Title: Saccharomyces cerevisiae CYB2 – L-lactate dehydrogenase (cytochrome)

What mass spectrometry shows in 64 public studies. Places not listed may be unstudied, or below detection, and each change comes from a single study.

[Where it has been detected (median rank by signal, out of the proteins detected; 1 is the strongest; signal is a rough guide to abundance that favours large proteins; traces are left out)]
meiotic cells  rank 490 of 2600 (1 study)
yeast bread (Triticum aestivum with Saccharomyces cerevisiae)  rank 400 of 1400 (1 study)
colonies  rank 610 of 2500 (1 study)
cultured cells  rank 740 of 3300 (43 studies, middle half 370 to 1400)

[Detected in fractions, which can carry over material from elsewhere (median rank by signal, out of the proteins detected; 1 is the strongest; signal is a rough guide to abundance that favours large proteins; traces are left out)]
cultured cells, mitochondria  rank 64 of 2600 (7 studies, 17 to 700)
cultured cells, insoluble fraction  rank 670 of 2800 (1 study)

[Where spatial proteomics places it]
mitochondrion  yeast cells

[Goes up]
stationary phase vs logarithmic phase, both in YPD medium [Saccharomyces cerevisiae cells]: 11x (n=2)
tunicamycin (4 h) vs untreated [wild-type Saccharomyces cerevisiae cells grown in SCD medium]: 16x (n=4)
rpn4 deletion vs wild type, both untreated [wild-type Saccharomyces cerevisiae cells grown in SCD medium]: 2.5x (n=4)
tunicamycin (4 h) vs untreated, in rpn4 deletion cells [wild-type Saccharomyces cerevisiae cells grown in SCD medium]: 6.2x (n=4)
glycerol-evolved clones vs parental strain, grown in the glycerol evolution medium [diploid wine yeast Saccharomyces cerevisiae cultures grown in the glycerol evolution medium (glycerol, phenylalanine, threonine)]: 2.5x (n=3)
42 °C for 60 min vs 25 °C, Hsf1-depleted Msn2/4-deleted cells [Saccharomyces cerevisiae cells]: 4.5x (n=3)
4 h at 37 °C vs 25 °C, wild type [BY4741 yeast cells grown in glycerol medium]: 6.5x (n=4)
heat stress (39 C) vs unstressed [formaldehyde cross-linked total lysate (low-speed clarified) of Saccharomyces cerevisiae cells expressing Myc-tagged Tpk3]: 2.4x (n=3)
heat stress (39 C) vs unstressed, supernatant fraction [high-speed sedimentation fractions of cross-linked lysate of Saccharomyces cerevisiae cells expressing Myc-tagged Tpk3]: 2.3x (n=3)
2 h glycerol at 37°C vs glucose, wild type [Saccharomyces cerevisiae BY4741 cells]: 6.8x (n=4)
ethanol vs glucose as carbon source, wild type [Saccharomyces cerevisiae cells]: quantified only in WT ethanol (n=4)
oleate vs glucose as carbon source [whole cells of Saccharomyces cerevisiae strain BY4741]: 2.4x (n=4)
glucose starvation in SC medium for 20 h vs exponential growth in glucose medium [haploid Saccharomyces cerevisiae cells grown in SCD medium]: 2.1x (n=4)
strain YSy764 vs wild-type BY4741, both in SC medium [Saccharomyces cerevisiae cells]: 4.5x (n=3)

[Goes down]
nitrogen limitation (C/N 30) vs carbon limitation [Saccharomyces cerevisiae chemostat cultures at dilution rate 0.2 per hour]: 5.8x (n=2)
nitrogen limitation (C/N 50) vs carbon limitation [Saccharomyces cerevisiae chemostat cultures at dilution rate 0.2 per hour]: 9x (n=2)
nitrogen limitation (C/N 115) vs carbon limitation [Saccharomyces cerevisiae chemostat cultures at dilution rate 0.2 per hour]: 14x (n=2)
12 °C vs 30 °C [Saccharomyces cerevisiae bioethanol strain Ethanol Red grown in anaerobic glucose-limited chemostats]: 3.6x (n=3)
Hsf1 depletion with Msn2/Msn4 deletion vs wild type, at 37 °C for 60 min [Saccharomyces cerevisiae cells]: 2.5x (n=3)
Hsf1 depletion with Msn2/Msn4 deletion vs wild type, at 25 °C [Saccharomyces cerevisiae cells]: 3.6x (n=3)
Hsf1 depletion with Msn2/Msn4 deletion vs wild type, at 42 °C for 60 min [Saccharomyces cerevisiae cells]: 3.1x (n=3)
Hsf1 depletion with Msn2/Msn4 deletion vs control strain, at 42 °C for 30 min [Saccharomyces cerevisiae anchor-away strain cells]: 2x (n=3)
2 h recovery vs YPE growth, wild type [Saccharomyces cerevisiae cells]: 1.8x (n=3)
antimycin A vs no antimycin A, 20 h glucose starvation [haploid Saccharomyces cerevisiae cells grown in SCD medium]: 2.8x (n=4)

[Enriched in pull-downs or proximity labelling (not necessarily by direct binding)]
eGFP-Atg8 pull-down vs untagged control [anti-GFP pull-downs from rapamycin-treated Saccharomyces cerevisiae cells]: quantified only in eGFP-Atg8 bait (n=4)
Pwp2-GFP pull-down vs GFP alone, both with b2-DHFR clogger induced [GFP-Trap pull-downs from baker's yeast cells]: 3.2x (n=4)
intermembrane space APEX vs no APEX, wild type [streptavidin pull-downs of biotinylated proteins from isolated mitochondria of Saccharomyces cerevisiae]: 2.6x (n=4)